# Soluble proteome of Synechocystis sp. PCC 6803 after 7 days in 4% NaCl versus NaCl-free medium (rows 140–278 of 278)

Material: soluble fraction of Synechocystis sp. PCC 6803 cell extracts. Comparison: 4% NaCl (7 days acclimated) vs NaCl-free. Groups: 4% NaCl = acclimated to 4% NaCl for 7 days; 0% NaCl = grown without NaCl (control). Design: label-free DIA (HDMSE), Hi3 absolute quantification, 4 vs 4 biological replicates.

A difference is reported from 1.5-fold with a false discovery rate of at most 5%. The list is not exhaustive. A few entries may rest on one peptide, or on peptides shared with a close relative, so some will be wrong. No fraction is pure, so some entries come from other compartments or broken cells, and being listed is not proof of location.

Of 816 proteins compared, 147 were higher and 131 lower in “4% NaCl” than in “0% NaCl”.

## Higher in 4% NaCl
gene	protein_id	description	fold	consistent_replicates	q
groES	Q05971	Co-chaperonin GroES	2-fold	4/4	0.0005
mrgA	P73321	Protein MrgA	2-fold	4/4	9e-07
hisG	Q55503	ATP phosphoribosyltransferase	2-fold	4/4	0.002
ssr3402	P73836	Uncharacterized protein ssr3402	2-fold	4/4	8e-06
rimO	Q55803	Ribosomal protein uS12 methylthiotransferase RimO	2-fold	4/4	0.0005
ssr0102	P72573	Ycf40 protein	1.9-fold	4/4	0.01
sodB	P77968	Superoxide dismutase [Fe]	1.9-fold	4/4	9e-06
slr0031	Q55449	Slr0031 protein	1.9-fold	4/4	0.0003
slr2143	P73679	Isopenicillin N epimerase	1.9-fold	4/4	4e-05
gap1	P49433	Glyceraldehyde-3-phosphate dehydrogenase 1	1.9-fold	4/4	3e-06
anmK	P74706	Anhydro-N-acetylmuramic acid kinase	1.9-fold	4/4	0.001
thiC	Q55894	Phosphomethylpyrimidine synthase	1.9-fold	4/4	4e-05
hisZ	P74592	ATP phosphoribosyltransferase regulatory subunit	1.9-fold	4/4	0.0002
glbN	P73925	Group 1 truncated hemoglobin GlbN	1.9-fold	4/4	0.002
narB	P73448	Nitrate reductase	1.9-fold	4/4	6e-05
gltX	Q55778	Glutamate--tRNA ligase	1.8-fold	4/4	3e-05
fabH	P73951	Beta-ketoacyl-[acyl-carrier-protein] synthase III	1.8-fold	4/4	0.0003
purE	Q55498	N5-carboxyaminoimidazole ribonucleotide mutase	1.8-fold	4/4	6e-06
gdmH	P73270	Guanidine hydrolase	1.8-fold	4/4	7e-05
sll0064	Q55146	Sll0064 protein	1.8-fold	4/4	0.0004
slr0646	Q55728	Penicillin-binding protein 4	1.8-fold	4/4	0.001
gnd	P52208	6-phosphogluconate dehydrogenase, decarboxylating	1.8-fold	4/4	2e-06
ssl2296	P73790	Putative pterin-4-alpha-carbinolamine dehydratase	1.8-fold	4/4	0.01
slr0537	Q55480	Uncharacterized sugar kinase slr0537	1.8-fold	4/4	4e-05
slr0581	Q55408	Slr0581 protein	1.8-fold	4/4	3e-06
slr1367	P73546	Alpha-1,4 glucan phosphorylase (EC 2.4.1.1)	1.8-fold	4/4	1e-05
psbQ	P73048	CyanoQ	1.8-fold	4/4	0.0007
ilvC	P29107	Ketol-acid reductoisomerase (NADP(+))	1.7-fold	4/4	1e-05
slr0502	Q55822	CobW protein	1.7-fold	4/4	0.0002
slr0443	P74379	Slr0443 protein	1.7-fold	4/4	0.008
slr1924	P74474	D-alanyl-D-alanine carboxypeptidase	1.7-fold	4/4	1e-05
ndhN	P74069	NAD(P)H-quinone oxidoreductase subunit N	1.7-fold	4/4	0.0004
rplS	P36239	Large ribosomal subunit protein bL19	1.7-fold	4/4	0.002
carB	Q55756	Carbamoyl phosphate synthase large chain	1.7-fold	4/4	0.0002
psaF	P29256	Photosystem I reaction center subunit III	1.7-fold	4/4	7e-05
thiO/thiG	Q55710	Bifunctional protein ThiO/ThiG	1.7-fold	4/4	0.01
ssr2061	P73492	Probable glutaredoxin ssr2061	1.7-fold	4/4	2e-05
pyrR	Q55758	Bifunctional protein PyrR	1.7-fold	4/4	0.0001
sat	P74241	Sulfate adenylyltransferase	1.7-fold	4/4	4e-05
petJ	P46445	Cytochrome c6	1.7-fold	4/4	0.002
hisD	P73058	Histidinol dehydrogenase	1.7-fold	4/4	5e-05
slr1368	P73547	Precorrin decarbocylase	1.7-fold	4/4	4e-05
gpx1	P74250	Hydroperoxy fatty acid reductase gpx1	1.7-fold	4/4	8e-05
sll0596	Q55852	Sll0596 protein	1.6-fold	4/4	0.0002
slr1020	P73128	Sulfolipid biosynthesis protein SqdB	1.6-fold	4/4	0.0001
sll0320	Q55641	Ribonuclease D	1.6-fold	4/4	6e-06
ubiX	P72743	Flavin prenyltransferase UbiX	1.6-fold	4/4	0.001
slr1444	P73516	Slr1444 protein	1.6-fold	4/4	0.01
slr1161	P74236	Slr1161 protein	1.6-fold	4/4	2e-05
glgA1	P74521	Glycogen synthase 1	1.6-fold	4/4	0.004
sll0563	P74749	Sll0563 protein	1.6-fold	4/4	0.001
slr0651	P74560	Slr0651 protein	1.6-fold	4/4	0.0002
slr0387	Q55602	Cysteine desulfurase IscS (EC 2.8.1.7)	1.6-fold	4/4	0.0007
cpcS2	P73092	Chromophore lyase CpcS/CpeS 2	1.6-fold	4/4	8e-06
sll1089	P74251	Sll1089 protein	1.6-fold	4/4	0.0005
slr1744	P73736	N-acetylmuramoyl-L-alanine amidase	1.6-fold	4/4	0.0003
ndk	P74494	Nucleoside diphosphate kinase	1.6-fold	4/4	0.0003
sll1545	P74665	Glutathione S-transferase	1.6-fold	4/4	0.02
sll0595	Q55853	Sll0595 protein	1.6-fold	4/4	0.0002
sll0712	P72662	Cysteine synthase	1.6-fold	4/4	2e-05
sll0381	Q55744	Sll0381 protein	1.6-fold	4/4	0.0006
sll1221	P74024	Hydrogenase subunit	1.6-fold	4/4	8e-05
aspC	Q55128	Aspartate aminotransferase	1.6-fold	4/4	4e-06
slr2048	P73091	Slr2048 protein	1.6-fold	4/4	0.002
sll1223	P74022	Hydrogenase subunit	1.6-fold	4/4	0.01
acsF1	P72584	Magnesium-protoporphyrin IX monomethyl ester [oxidative] cyclase 1	1.5-fold	4/4	0.002
sll1537	P74341	Sll1537 protein	1.5-fold	4/4	0.0002
slr0600	P74746	Slr0600 protein	1.5-fold	4/4	1e-05
ssr1527	P74768	Ssr1527 protein	1.5-fold	4/4	0.0002
sll1620	P73730	Sll1620 protein	1.5-fold	4/4	6e-05
slr0420	Q55747	Slr0420 protein	1.5-fold	4/4	6e-05
sll1675	P72786	Sll1675 protein	1.5-fold	4/4	7e-05
slr1160	P74233	Slr1160 protein	1.5-fold	4/4	0.0007
sll1370	P74172	GDP-mannose pyrophosphorylase	1.5-fold	4/4	3e-05
tal	P72797	Transaldolase	1.5-fold	4/4	0.0007
sll1735	P73392	Uncharacterized protein sll1735	1.5-fold	4/4	0.003
slr0619	Q55861	Slr0619 protein	1.5-fold	4/4	0.01

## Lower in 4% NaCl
symbol	accession	name	fold	consistent_replicates	q
cpcL	P74625	Photosystem I-associated linker protein CpcL	1.8-fold	4/4	0.002
slr1773	P72768	Slr1773 protein	1.8-fold	4/4	0.0001
vipp1	Q55707	Membrane-associated protein Vipp1	1.7-fold	4/4	6e-06
rpsL	P74230	Small ribosomal subunit protein uS12	1.7-fold	4/4	0.0002
sll1785	P73600	Sll1785 protein	1.7-fold	4/4	1e-06
slr0147	P74446	Slr0147 protein	1.7-fold	4/4	2e-05
slr2032	P73066	Ycf23 protein	1.7-fold	4/4	0.0003
sll0162	Q55564	Sll0162 protein	1.7-fold	4/4	0.002
rpsF	P73636	Small ribosomal subunit protein bS6	1.7-fold	4/4	8e-06
sll1021	P72929	Flotillin family inner membrane protein sll1021	1.7-fold	4/4	7e-05
rpsQ	P73311	Small ribosomal subunit protein uS17	1.7-fold	4/4	3e-06
rpsI	P73293	Small ribosomal subunit protein uS9	1.7-fold	4/4	2e-05
rpsH	P73307	Small ribosomal subunit protein uS8	1.7-fold	4/4	3e-06
rpsT	P73336	Small ribosomal subunit protein bS20	1.7-fold	4/4	1e-05
cpcD	P73202	Phycobilisome 8.9 kDa linker polypeptide, phycocyanin-associated, rod	1.7-fold	4/4	0.0002
slr1852	P73603	Slr1852 protein	1.7-fold	4/4	7e-06
rpsE	P73304	Small ribosomal subunit protein uS5	1.7-fold	4/4	3e-05
sll0069	Q55137	Sll0069 protein	1.7-fold	4/4	7e-05
slr1908	P73103	Slr1908 protein	1.7-fold	4/4	0.04
rpoB	P77965	DNA-directed RNA polymerase subunit beta	1.7-fold	4/4	7e-05
dtd3	P73335	D-aminoacyl-tRNA deacylase	1.7-fold	4/4	0.0004
sll1640	P73046	Sll1640 protein	1.7-fold	4/4	0.0007
rpsR	P48946	Small ribosomal subunit protein bS18	1.7-fold	4/4	6e-05
slr1409	P73594	WD repeat-containing protein slr1409	1.7-fold	4/4	2e-05
sll0185	Q55770	Sll0185 protein	1.6-fold	4/4	1e-05
groEL1	Q05972	Chaperonin GroEL 1	1.6-fold	4/4	1e-05
slr0782	Q55629	L-amino acid dehydrogenase	1.6-fold	4/4	3e-05
ycf35	Q55981	Ycf35	1.6-fold	4/4	0.003
ssl1972	P72925	UPF0367 protein ssl1972	1.6-fold	4/4	2e-05
sll0830	Q55421	Elongation factor G-like protein	1.6-fold	4/4	0.002
acnB	P74582	Aconitate hydratase B	1.6-fold	4/4	4e-05
hup	P73418	DNA-binding protein HU	1.6-fold	4/4	0.0004
sll1873	P74135	Sll1873 protein	1.6-fold	4/4	1e-05
slr0151	P74450	Slr0151 protein	1.6-fold	4/4	0.0003
sll0872	P73565	Sll0872 protein	1.6-fold	4/4	6e-05
atpD	P26527	ATP synthase subunit beta	1.6-fold	4/4	3e-05
proS	P73942	Proline--tRNA ligase	1.6-fold	4/4	0.0005
cpcG	P73093	Phycobilisome rod-core linker polypeptide CpcG	1.6-fold	4/4	0.0001
psbP	P73952	CyanoP	1.6-fold	4/4	0.004
sll0023	Q55658	Sll0023 protein	1.6-fold	4/4	0.0001
slr0193	Q55765	RNA-binding protein	1.6-fold	4/4	8e-06
sll0408	Q55118	Putative thylakoid lumen peptidyl-prolyl cis-trans isomerase sll0408	1.6-fold	4/4	1e-05
argG	P77973	Argininosuccinate synthase	1.6-fold	4/4	0.004
sll0553	Q55390	Sll0553 protein	1.6-fold	4/4	0.007
ssl3044	P74283	Hydrogenase component	1.6-fold	4/4	0.0004
ccmK4	P73407	Carboxysome shell protein CcmK4	1.6-fold	4/4	0.002
gatB	P74215	Aspartyl/glutamyl-tRNA(Asn/Gln) amidotransferase subunit B	1.6-fold	4/4	4e-05
rpoC1	P74177	DNA-directed RNA polymerase subunit gamma	1.6-fold	4/4	0.0003
sll0997	P73126	Probable thylakoid lumen protein sll0997	1.6-fold	4/4	6e-05
slr1857	P73608	Glycogen operon protein GlgX	1.6-fold	4/4	0.004
slr0743	P72688	Transcription termination/antitermination protein NusA	1.5-fold	4/4	4e-05
sll0042	Q55444	Methyl-accepting chemotaxis protein II	1.5-fold	4/4	2e-05
slr0645	Q55727	Slr0645 protein	1.5-fold	4/4	0.001
slr2144	P73681	Slr2144 protein	1.5-fold	4/4	5e-05
cpcC1	P73203	Phycobilisome 32.1 kDa linker polypeptide, phycocyanin-associated, rod 1	1.5-fold	4/4	0.002
sll0837	P73762	Sll0837 protein	1.5-fold	4/4	0.0001
slr0149	P74448	Slr0149 protein	1.5-fold	4/4	0.0001
sll1665	P72805	Sll1665 protein	1.5-fold	4/4	0.0002
fabD	P73242	Malonyl CoA-acyl carrier protein transacylase	1.5-fold	4/4	3e-05
pdxH	P74211	Pyridoxine/pyridoxamine 5'-phosphate oxidase	1.5-fold	4/4	6e-05
rpmE	P73292	Large ribosomal subunit protein bL31	1.5-fold	4/4	0.0002
argD	P73133	Acetylornithine aminotransferase	1.5-fold	4/4	1e-05